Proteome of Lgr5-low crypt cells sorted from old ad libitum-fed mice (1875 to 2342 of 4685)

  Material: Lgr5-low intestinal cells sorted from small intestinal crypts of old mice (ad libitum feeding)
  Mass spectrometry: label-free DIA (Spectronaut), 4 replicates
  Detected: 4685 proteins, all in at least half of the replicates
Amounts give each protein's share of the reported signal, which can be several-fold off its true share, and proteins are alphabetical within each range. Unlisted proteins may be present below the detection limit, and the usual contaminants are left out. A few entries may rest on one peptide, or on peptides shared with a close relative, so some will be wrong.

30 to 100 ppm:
Aaas (Aladin); Aamdc (Mth938 domain-containing protein); Aarsd1 (Alanyl-tRNA editing protein Aarsd1); Abat (4-aminobutyrate aminotransferase, mitochondrial); Abcb7 (Iron-sulfur clusters transporter ABCB7, mitochondrial); Abcb8 (Mitochondrial potassium channel ATP-binding subunit); Abcc3 (ATP-binding cassette sub-family C member 3); Abcf2 (ATP-binding cassette sub-family F member 2); Abhd11 (sn-1-specific diacylglycerol lipase ABHD11); Abi1 (Abl interactor 1).
Acadsb (Short/branched chain specific acyl-CoA dehydrogenase, mitochondrial); Acot8 (Acyl-coenzyme A thioesterase 8); Acsf3 (Malonate--CoA ligase ACSF3, mitochondrial); Adi1 (Acireductone dioxygenase); Agpat1 (1-acyl-sn-glycerol-3-phosphate acyltransferase alpha); Akr1b7 (Aldo-keto reductase family 1 member B7); Akr1e2 (1,5-anhydro-D-fructose reductase); Akt1s1 (Proline-rich AKT1 substrate 1); Alg2 (Alpha-1,3/1,6-mannosyltransferase ALG2); Alox5ap (Arachidonate 5-lipoxygenase-activating protein).
Ampd2 (AMP deaminase 2); Ankfy1 (Rabankyrin-5); Ankzf1 (tRNA endonuclease ANKZF1); Ap1s1 (AP-1 complex subunit sigma-1A); Ap3d1 (AP-3 complex subunit delta-1); Ap3m1 (AP-3 complex subunit mu-1); Aqr (RNA helicase aquarius); Arfgap2 (ADP-ribosylation factor GTPase-activating protein 2); Arfgap3 (ADP-ribosylation factor GTPase-activating protein 3); Arid1a (AT-rich interactive domain-containing protein 1A).
Arrb1 (Beta-arrestin-1); Asf1a (Histone chaperone ASF1A); Atl2 (Atlastin-2); Atp6v0c (V-type proton ATPase 16 kDa proteolipid subunit c); Atp6v0d1 (V-type proton ATPase subunit d 1); Atp6v1g1 (V-type proton ATPase subunit G 1); Atp6v1h (V-type proton ATPase subunit H); Atxn2l (Ataxin-2-like protein); Atxn7l3b (Ataxin-7-like protein 3B); Aup1 (Lipid droplet-regulating VLDL assembly factor AUP1).
Avil (Advillin); B3gnt3 (N-acetyllactosaminide beta-1,3-N-acetylglucosaminyltransferase 3); Babam2 (BRISC and BRCA1-A complex member 2); Bag6 (Large proline-rich protein BAG6); Baiap2l1 (BAR/IMD domain-containing adapter protein 2-like 1); Baiap2l2 (BAR/IMD domain-containing adapter protein 2-like 2); Baz1b (Tyrosine-protein kinase BAZ1B); Bcas1 (Breast carcinoma-amplified sequence 1 homolog); Bche (Cholinesterase); Bckdk (Branched-chain alpha-ketoacid dehydrogenase kinase).
Bcl2l14 (Apoptosis facilitator Bcl-2-like protein 14); Bop1 (Ribosome biogenesis protein BOP1); Brcc3dc (Lys-63-specific deubiquitinase BRCC36-like); Bri3bp (BRI3-binding protein); Bud31 (Protein BUD31 homolog); Bysl (Bystin); Capn13 (Calpain-13); Carm1 (Histone-arginine methyltransferase CARM1); Carmil1 (F-actin-uncapping protein LRRC16A); Cars1 (Cysteine--tRNA ligase, cytoplasmic).
Ccdc12 (Coiled-coil domain-containing protein 12); Ccdc167 (Coiled-coil domain-containing protein 167); Cd38 (ADP-ribosyl cyclase/cyclic ADP-ribose hydrolase 1); Cd47 (Leukocyte surface antigen CD47); Cd63 (CD63 antigen); Cdipt (CDP-diacylglycerol--inositol 3-phosphatidyltransferase); Celsr2 (Cadherin EGF LAG seven-pass G-type receptor 2); Cgn (Cingulin); Chchd4 (Mitochondrial intermembrane space import and assembly protein 40); Chmp1a (Charged multivesicular body protein 1a).
Ckap5 (Cytoskeleton-associated protein 5); Clic6 (Chloride intracellular channel protein 6); Clpp (ATP-dependent Clp protease proteolytic subunit, mitochondrial); Clybl (Citramalyl-CoA lyase, mitochondrial); Cmbl (Carboxymethylenebutenolidase homolog); Cmc1 (COX assembly mitochondrial protein homolog); Cnbp (CCHC-type zinc finger nucleic acid binding protein); Cnot3 (CCR4-NOT transcription complex subunit 3); Cog5 (Conserved oligomeric Golgi complex subunit 5); Comtd1 (Catechol O-methyltransferase domain-containing protein 1).
Copg2 (Coatomer subunit gamma-2); Cops6 (COP9 signalosome complex subunit 6); Coq6 (Ubiquinone biosynthesis monooxygenase COQ6, mitochondrial); Cox7a1 (Cytochrome c oxidase subunit 7A1, mitochondrial); Cpox (Oxygen-dependent coproporphyrinogen-III oxidase, mitochondrial); Cpped1 (Serine/threonine-protein phosphatase CPPED1); Cpsf1 (Cleavage and polyadenylation specificity factor subunit 1); Cpsf3 (Cleavage and polyadenylation specificity factor subunit 3); Crk (Adapter molecule crk); Crot (Peroxisomal carnitine O-octanoyltransferase).
Csad (Cysteine sulfinic acid decarboxylase); Csk (Tyrosine-protein kinase CSK); Csnk2b (Casein kinase II subunit beta); Cstf3 (Cleavage stimulation factor subunit 3); Ctsh (Pro-cathepsin H); Cystm1 (Cysteine-rich and transmembrane domain-containing protein 1); Cyth2 (Cytohesin-2); Dars2 (Aspartate--tRNA ligase, mitochondrial); Dclk2 (Serine/threonine-protein kinase DCLK2); Dctn1 (Dynactin subunit 1).
Ddx18 (ATP-dependent RNA helicase DDX18); Ddx27 (Probable ATP-dependent RNA helicase DDX27); Deptor (DEP domain-containing mTOR-interacting protein); Dgat1 (Diacylglycerol O-acyltransferase 1); Diablo (Diablo IAP-binding mitochondrial protein); Dmd (Dystrophin); Dnah3 (Dynein axonemal heavy chain 3); Dnajc11 (DnaJ homolog subfamily C member 11); Dnajc8 (DnaJ homolog subfamily C member 8); Dr1 (Protein Dr1).
Dsc2 (Desmocollin-2); Dtymk (Thymidylate kinase); Dync1i2 (Cytoplasmic dynein 1 intermediate chain 2); Dync1li2 (Cytoplasmic dynein 1 light intermediate chain 2); Dynlrb1 (Dynein light chain roadblock-type 1); Dynlt1 (Dynein light chain Tctex-type 1); Echdc1 (Ethylmalonyl-CoA decarboxylase); Edc4 (Enhancer of mRNA-decapping protein 4); Eefsec (Selenocysteine-specific elongation factor); Ehd1 (EH domain-containing protein 1).
Eif5b (Eukaryotic translation initiation factor 5B); Elovl1 (Very long chain fatty acid elongase 1); Elovl7 (Very long chain fatty acid elongase 7); Emb (Embigin); Emc2 (ER membrane protein complex subunit 2); Emc3 (ER membrane protein complex subunit 3); Emc4 (ER membrane protein complex subunit 4); Emc8 (ER membrane protein complex subunit 8); Emd (Emerin); Emg1 (Ribosomal RNA small subunit methyltransferase NEP1).
Eml2 (Echinoderm microtubule-associated protein-like 2); Ephx1 (Epoxide hydrolase 1); Eps8l2 (Epidermal growth factor receptor kinase substrate 8-like protein 2); Eps8l3 (Epidermal growth factor receptor kinase substrate 8-like protein 3); Eral1 (GTPase Era, mitochondrial); Etv6 (Transcription factor ETV6); Exoc7 (Exocyst complex component 7); F11r (Junctional adhesion molecule A); Faf2 (FAS-associated factor 2); Fahd1 (Oxaloacetate tautomerase FAHD1, mitochondrial).
Fam241b (Protein FAM241B); Fam98a (Protein FAM98A); Far2 (Fatty acyl-CoA reductase 2); Farp1 (FERM, ARHGEF and pleckstrin domain-containing protein 1); Fdx1 (Adrenodoxin, mitochondrial); Fech (Ferrochelatase, mitochondrial); Fip1l1 (Pre-mRNA 3'-end-processing factor FIP1); Fkbp5 (Peptidyl-prolyl cis-trans isomerase FKBP5); Frg1 (Protein FRG1); Fsd1l (FSD1-like protein).
Fuca1 (Tissue alpha-L-fucosidase); Fuom (Fucose mutarotase); Fxr1 (RNA-binding protein FXR1); G3bp2 (Ras GTPase-activating protein-binding protein 2); Gadd45gip1 (Large ribosomal subunit protein mL64); Gak (Cyclin-G-associated kinase); Galnt4 (Polypeptide N-acetylgalactosaminyltransferase 4); Gatad2a (Transcriptional repressor p66 alpha); Gatad2b (Transcriptional repressor p66-beta); Gcat (2-amino-3-ketobutyrate coenzyme A ligase, mitochondrial).
Gda (Guanine deaminase); Gdi1 (Rab GDP dissociation inhibitor alpha); Ghitm (Growth hormone-inducible transmembrane protein); Gigyf2 (GRB10-interacting GYF protein 2); Gipc2 (PDZ domain-containing protein GIPC2); Gmfb (Glia maturation factor beta); Gnas (Guanine nucleotide-binding protein G(s) subunit alpha isoforms short); Gng5 (Guanine nucleotide-binding protein G(I)/G(S)/G(O) subunit gamma-5); Gnl3 (Guanine nucleotide-binding protein-like 3); Gnpnat1 (Glucosamine 6-phosphate N-acetyltransferase).
Golga2 (Golgin subfamily A member 2); Gorasp2 (Golgi reassembly-stacking protein 2); Gpx4 (Phospholipid hydroperoxide glutathione peroxidase GPX4); Grb2 (Growth factor receptor-bound protein 2); Grwd1 (Glutamate-rich WD repeat-containing protein 1); Gtf2f2 (General transcription factor IIF subunit 2); Gtpbp8 (GTP-binding protein 8); Guca2a (Guanylin); Gvin1 (Interferon-induced very large GTPase 1); H2-K1 (H-2 class I histocompatibility antigen, K-B alpha chain).
Hagh (Hydroxyacylglutathione hydrolase, mitochondrial); Hat1 (Histone acetyltransferase type B catalytic subunit); Hba (Hemoglobin subunit alpha); Hddc2 (5'-deoxynucleotidase HDDC2); Higd2a (HIG1 domain family member 2A); Hmgcs1 (Hydroxymethylglutaryl-CoA synthase, cytoplasmic); Hmgn2 (Non-histone chromosomal protein HMG-17); Hpca (Neuron-specific calcium-binding protein hippocalcin); Hsd17b8 ((3R)-3-hydroxyacyl-CoA dehydrogenase); Hspa14 (Heat shock 70 kDa protein 14).
Htatsf1 (17S U2 SnRNP complex component HTATSF1); Hypk (Huntingtin-interacting protein K); Iah1 (Isoamyl acetate-hydrolyzing esterase 1 homolog); Idi1 (Isopentenyl-diphosphate Delta-isomerase 1); Ifi27l2b (Interferon alpha-inducible protein 27-like protein 2B); Igbp1 (Immunoglobulin-binding protein 1); Ik (Protein Red); Il19 (Interleukin-19); Impa2 (Inositol monophosphatase 2); Ints6 (Integrator complex subunit 6).
Ipo4 (Importin-4); Ipo9 (Importin-9); Irf6 (Interferon regulatory factor 6); Irgm1 (Immunity-related GTPase family M protein 1); Isca1 (Iron-sulfur cluster assembly 1 homolog, mitochondrial); Iscu (Iron-sulfur cluster assembly enzyme ISCU); Itga2 (Integrin alpha-2); Itpr3 (Inositol 1,4,5-trisphosphate-gated calcium channel ITPR3); Itsn1 (Intersectin-1); Ivns1abp (Influenza virus NS1A-binding protein homolog).
Kctd16 (BTB/POZ domain-containing protein KCTD16); Kdm1a (Lysine-specific histone demethylase 1A); Kif2a (Kinesin-like protein KIF2A); Klc4 (Kinesin light chain 4); Krtcap2 (Dolichyl-diphosphooligosaccharide--protein glycosyltransferase subunit KCP2); Kyat3 (Kynurenine--oxoglutarate transaminase 3); Lcp1 (Plastin-2); Ldah (Lipid droplet-associated hydrolase); Lgals3bp (Galectin-3-binding protein); Llgl2 (LLGL scribble cell polarity complex component 2).
Lpp (Lipoma-preferred partner homolog); Lrrc40 (Leucine-rich repeat-containing protein 40); Lsm6 (U6 snRNA-associated Sm-like protein LSm6); Lsr (Lipolysis-stimulated lipoprotein receptor); Luc7l (Putative RNA-binding protein Luc7-like 1); Luc7l2 (Putative RNA-binding protein Luc7-like 2); Luc7l3 (Luc7-like protein 3); Lyar (Cell growth-regulating nucleolar protein); Lypla2 (Acyl-protein thioesterase 2); Mad2l1 (Mitotic spindle assembly checkpoint protein MAD2A).
Man2b1 (Lysosomal alpha-mannosidase); Map2k1 (Dual specificity mitogen-activated protein kinase kinase 1); Map2k6 (Dual specificity mitogen-activated protein kinase kinase 6); Mark2 (Serine/threonine-protein kinase MARK2); Mavs (Mitochondrial antiviral-signaling protein); Mbnl2 (Muscleblind-like protein 2); Mcfd2 (Multiple coagulation factor deficiency protein 2 homolog); Mdp1 (Magnesium-dependent phosphatase 1); Me1 (NADP-dependent malic enzyme); Mep1b (Meprin A subunit beta).
Mettl26 (Methyltransferase-like 26); Mical1 ([F-actin]-monooxygenase MICAL1); Micos13 (MICOS complex subunit MIC13); Mocs2 (Molybdopterin synthase sulfur carrier subunit); Mrpl11 (Large ribosomal subunit protein uL11m); Mrpl14 (Large ribosomal subunit protein uL14m); Mrpl15 (Large ribosomal subunit protein uL15m); Mrpl16 (Large ribosomal subunit protein uL16m); Mrpl17 (Large ribosomal subunit protein bL17m); Mrpl18 (Large ribosomal subunit protein uL18m).
Mrpl19 (Large ribosomal subunit protein bL19m); Mrpl20 (Large ribosomal subunit protein bL20m); Mrpl24 (Large ribosomal subunit protein uL24m); Mrpl27 (Large ribosomal subunit protein bL27m); Mrpl39 (Large ribosomal subunit protein mL39); Mrpl44 (Large ribosomal subunit protein mL44); Mrpl46 (Large ribosomal subunit protein mL46); Mrpl48 (Large ribosomal subunit protein mL48); Mrps14 (Small ribosomal subunit protein uS14m); Mrps27 (Small ribosomal subunit protein mS27).
Mrps28 (Small ribosomal subunit protein bS1m); Mrps31 (Small ribosomal subunit protein mS31); Mrps6 (Small ribosomal subunit protein bS6m); Mta3 (Metastasis-associated protein MTA3); Mtap (S-methyl-5'-thioadenosine phosphorylase); Mtx2 (Metaxin-2); Myo1c (Unconventional myosin-Ic); Naa10 (N-alpha-acetyltransferase 10); Naa25 (N-alpha-acetyltransferase 25, NatB auxiliary subunit); Nadk2 (NAD kinase 2, mitochondrial).
Nags (N-acetylglutamate synthase, mitochondrial); Nampt (Nicotinamide phosphoribosyltransferase); Naprt (Nicotinate phosphoribosyltransferase); Naxd (ATP-dependent (S)-NAD(P)H-hydrate dehydratase); Ncbp1 (Nuclear cap-binding protein subunit 1); Ndufa3 (NADH dehydrogenase [ubiquinone] 1 alpha subcomplex subunit 3); Ndufaf2 (NADH dehydrogenase [ubiquinone] 1 alpha subcomplex assembly factor 2); Nelfa (Negative elongation factor A); Nelfe (Negative elongation factor E); Nfia (Nuclear factor 1 A-type).
Nfs1 (Cysteine desulfurase); Nfu1 (NFU1 iron-sulfur cluster scaffold homolog, mitochondrial); Nfyc (Nuclear transcription factor Y subunit gamma); Nhp2 (H/ACA ribonucleoprotein complex subunit 2); Nifk (MKI67 FHA domain-interacting nucleolar phosphoprotein); Nln (Neurolysin, mitochondrial); Nop2 (28S rRNA (cytosine-C(5))-methyltransferase); Nqo1 (NAD(P)H dehydrogenase [quinone] 1); Nt5c3a (Cytosolic 5'-nucleotidase 3A); Nucb2 (Nucleobindin-2).
Nup160 (Nuclear pore complex protein Nup160); Nup50 (Nuclear pore complex protein Nup50); Nup54 (Nuclear pore complex protein Nup54); Nup98 (Nuclear pore complex protein Nup98-Nup96); Nxf1 (Nuclear RNA export factor 1); Opa3 (Optic atrophy 3 protein homolog); Osbp (Oxysterol-binding protein 1); Ostf1 (Osteoclast-stimulating factor 1); Pabir2/Pabir1 (PABIR family member 2); Pak1ip1 (p21-activated protein kinase-interacting protein 1).
Pars2 (Probable proline--tRNA ligase, mitochondrial); Parva (Alpha-parvin); Pbk (Lymphokine-activated killer T-cell-originated protein kinase); Pcsk1 (Neuroendocrine convertase 1); Pdcl3 (Phosducin-like protein 3); Pdk3 ([Pyruvate dehydrogenase (acetyl-transferring)] kinase isozyme 3, mitochondrial); Pds5b (Sister chromatid cohesion protein PDS5 homolog B); Pecr (Peroxisomal trans-2-enoyl-CoA reductase); Pes1 (Pescadillo homolog); Pfdn1 (Prefoldin subunit 1).
Phf5a (PHD finger-like domain-containing protein 5A); Pigt (GPI-anchor transamidase component PIGT); Pkp3 (Plakophilin-3); Plaa (Phospholipase A-2-activating protein); Plekha6 (Pleckstrin homology domain-containing family A member 6); Plrg1 (Pleiotropic regulator 1); Plxnb2 (Plexin-B2); Pnn (Pinin); Pnpo (Pyridoxine-5'-phosphate oxidase); Pold3 (DNA polymerase delta subunit 3).
Poldip2 (Polymerase delta-interacting protein 2); Poldip3 (Polymerase delta-interacting protein 3); Polr2a (DNA-directed RNA polymerase II subunit RPB1); Ppif (Peptidyl-prolyl cis-trans isomerase F, mitochondrial); Ppig (Peptidyl-prolyl cis-trans isomerase G); Ppp1r14b (Protein phosphatase 1 regulatory subunit 14B); Ppp1r7 (Protein phosphatase 1 regulatory subunit 7); Ppp4c (Serine/threonine-protein phosphatase 4 catalytic subunit); Ppp5c (Serine/threonine-protein phosphatase 5); Ppp6r3 (Serine/threonine-protein phosphatase 6 regulatory subunit 3).
Ppt1 (Palmitoyl-protein thioesterase 1); Prkag1 (5'-AMP-activated protein kinase subunit gamma-1); Prkcd (Protein kinase C delta type); Prpf3 (U4/U6 small nuclear ribonucleoprotein Prp3); Prps1 (Ribose-phosphate pyrophosphokinase 1); Prps2 (Ribose-phosphate pyrophosphokinase 2); Psat1 (Phosphoserine aminotransferase); Psmd9 (26S proteasome non-ATPase regulatory subunit 9); Psmg2 (Proteasome assembly chaperone 2); Pspc1 (Paraspeckle component 1).
Ptgr2 (Prostaglandin reductase 2); Ptgr3 (Prostaglandin reductase-3); Ptpn6 (Tyrosine-protein phosphatase non-receptor type 6); Pym1 (Partner of Y14 and mago); Q9CQ90 (Uncharacterized protein C9orf85 homolog); Rab27b (Ras-related protein Rab-27B); Rab4b (Ras-related protein Rab-4B); Rabac1 (Prenylated Rab acceptor protein 1); Rad23a (UV excision repair protein RAD23 homolog A); Rae1 (mRNA export factor).
Ranbp3 (Ran-binding protein 3); Rap1b (Ras-related protein Rap-1b); Rars2 (Probable arginine--tRNA ligase, mitochondrial); Raver1 (Ribonucleoprotein PTB-binding 1); Rbm22 (Pre-mRNA-splicing factor RBM22); Rbm26 (RNA-binding protein 26); Rcn1 (Reticulocalbin-1); Rdh14 (Retinol dehydrogenase 14); Rep15 (Rab15 effector protein); Rfc3 (Replication factor C subunit 3).
Rgn (Regucalcin); Rgs18 (Regulator of G-protein signaling 18); Rida (2-iminobutanoate/2-iminopropanoate deaminase); Ripk3 (Receptor-interacting serine/threonine-protein kinase 3); Rmdn3 (Regulator of microtubule dynamics protein 3); Rpa3 (Replication protein A 14 kDa subunit); Rpl22l1 (Ribosomal protein eL22-like 1); Rras2 (Ras-related protein R-Ras2); Saal1 (Protein SAAL1); Sart3 (Spliceosome associated factor 3, U4/U6 recycling protein).
Scaf8 (SR-related and CTD-associated factor 8); Scarb2 (Lysosome membrane protein 2); Scrn2 (Secernin-2); Sdhd (Succinate dehydrogenase [ubiquinone] cytochrome b small subunit, mitochondrial); Sec11c (Signal peptidase complex catalytic subunit SEC11C); Sec14l2 (SEC14-like protein 2); Sec23ip (SEC23-interacting protein); Sec24a (Protein transport protein Sec24A); Septin11 (Septin-11); Septin2 (Septin-2).
Serhl (Serine hydrolase-like protein); Setd3 (Actin-histidine N-methyltransferase); Sf3a2 (Splicing factor 3A subunit 2); Slc15a1 (Solute carrier family 15 member 1); Slc25a22 (Mitochondrial glutamate carrier 1); Slc25a24 (Mitochondrial adenyl nucleotide antiporter SLC25A24); Slc39a7 (Zinc transporter SLC39A7); Slc7a5 (Large neutral amino acids transporter small subunit 1); Slc7a8 (Large neutral amino acids transporter small subunit 2); Smad2 (Mothers against decapentaplegic homolog 2).
Smarce1 (SWI/SNF-related matrix-associated actin-dependent regulator of chromatin subfamily E member 1); Smc3 (Structural maintenance of chromosomes protein 3); Smndc1 (Survival of motor neuron-related-splicing factor 30); Smpd3 (Sphingomyelin phosphodiesterase 3); Snrpc (U1 small nuclear ribonucleoprotein C); Snx12 (Sorting nexin-12); Spg7 (Mitochondrial inner membrane m-AAA protease component paraplegin); Sptlc1 (Serine palmitoyltransferase 1); Srpk1 (SRSF protein kinase 1); Stag2 (Cohesin subunit SA-2).
Stim1 (Stromal interaction molecule 1); Stk24 (Serine/threonine-protein kinase 24); Sult1c2 (Sulfotransferase 1C2); Synj2bp (Synaptojanin-2-binding protein); Taco1 (Translational activator of cytochrome c oxidase 1); Tapbp (Tapasin); Tax1bp3 (Tax1-binding protein 3); Tbl2 (Transducin beta-like protein 2); Tbrg4 (FAST kinase domain-containing protein 4); Tes (Testin).
Thoc1 (THO complex subunit 1); Thoc2 (THO complex subunit 2); Thyn1 (Thymocyte nuclear protein 1); Timm10 (Mitochondrial import inner membrane translocase subunit Tim10); Timm17b (Mitochondrial import inner membrane translocase subunit Tim17-B); Tjp1 (Tight junction protein 1); Tln1 (Talin-1); Tmem19 (Transmembrane protein 19); Tmem205 (Transmembrane protein 205); Tmem214 (Transmembrane protein 214).
Tmem258 (Dolichyl-diphosphooligosaccharide--protein glycosyltransferase subunit TMEM258); Tmem30b (Cell cycle control protein 50B); Tmem70 (Transmembrane protein 70, mitochondrial); Tmem97 (Sigma intracellular receptor 2); Tmlhe (Trimethyllysine dioxygenase, mitochondrial); Tnrc6b (Trinucleotide repeat-containing gene 6B protein); Tomm34 (Mitochondrial import receptor subunit TOM34); Trim14 (Tripartite motif-containing protein 14); Trim31 (E3 ubiquitin-protein ligase TRIM31); Trmt112 (Multifunctional methyltransferase subunit TRM112-like protein).
Trps1 (Zinc finger transcription factor Trps1); Tsg101 (Tumor susceptibility gene 101 protein); Tsr1 (Pre-rRNA-processing protein TSR1 homolog); Ttc38 (Tetratricopeptide repeat protein 38); Tuba1c (Tubulin alpha-1C chain); Ube2z (Ubiquitin-conjugating enzyme E2 Z); Ube3c (Ubiquitin-protein ligase E3C); Ubl4a (Ubiquitin-like protein 4A); Ufd1 (Ubiquitin recognition factor in ER-associated degradation protein 1); Ufl1 (E3 UFM1-protein ligase 1).
Ush1c (Harmonin); Utp15 (U3 small nucleolar RNA-associated protein 15 homolog); Utp18 (U3 small nucleolar RNA-associated protein 18 homolog); Vamp2 (Vesicle-associated membrane protein 2); Vmp1 (Vacuole membrane protein 1); Vps26b (Vacuolar protein sorting-associated protein 26B); Vps36 (Vacuolar protein-sorting-associated protein 36); Vrk1 (Serine/threonine-protein kinase VRK1); Vsig10 (V-set and immunoglobulin domain-containing protein 10); Wasf2 (Actin-binding protein WASF2).
Wbp11 (WW domain-binding protein 11); Wbp2 (WW domain-binding protein 2); Wdr12 (Ribosome biogenesis protein WDR12); Wdr5 (WD repeat-containing protein 5); Wdr77 (Methylosome protein WDR77); Xab2 (Pre-mRNA-splicing factor SYF1); Xrcc6 (X-ray repair cross-complementing protein 6); Yars2 (Tyrosine--tRNA ligase, mitochondrial); Yif1a (Protein YIF1A); Yme1l1 (ATP-dependent zinc metalloprotease YME1L1).
Zc3h15 (Zinc finger CCCH domain-containing protein 15); Zc3h18 (Zinc finger CCCH domain-containing protein 18); Zc3hav1 (Zinc finger CCCH-type antiviral protein 1); Zdhhc13 (Palmitoyltransferase ZDHHC13); Zfpl1 (Zinc finger protein-like 1); Zmpste24 (CAAX prenyl protease 1 homolog); Znf706 (Zinc finger protein 706); Zzef1 (Zinc finger ZZ-type and EF-hand domain-containing protein 1).